## Gcn1l1 (GCN1 eIF2 alpha kinase activator-like 1), Rattus norvegicus

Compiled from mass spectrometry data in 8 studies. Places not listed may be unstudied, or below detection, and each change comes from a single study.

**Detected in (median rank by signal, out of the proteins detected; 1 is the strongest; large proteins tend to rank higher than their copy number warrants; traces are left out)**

spermatocytes	no. 72 of 4300 (1 study)
neurointermediate lobe of pituitary	no. 100 of 7800 (1 study)
spermatids	no. 93 of 4200 (1 study)
Sertoli cells	no. 96 of 4400 (1 study)
R28 cells	no. 360 of 4200 (1 study)
oligodendrocyte precursor cells	no. 370 of 3400 (1 study)
left ventricle	no. 740 of 5400 (1 study)
left atrium	no. 870 of 5600 (1 study)
right ventricle	no. 860 of 5300 (1 study)
right atrium	no. 900 of 5700 (1 study)
heart	no. 1600 of 5500 (2 studies, 570 to 2700)

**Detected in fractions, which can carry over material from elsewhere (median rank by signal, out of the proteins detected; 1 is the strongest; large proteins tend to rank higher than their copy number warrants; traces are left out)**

L6 myoblasts, membranes	no. 44 of 6200 (1 study)

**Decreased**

membrane-enriched fraction of rat L6 myoblast cell line differentiated into myotubes | 7-day myotubes vs undifferentiated myoblasts | 1.6x (n=3)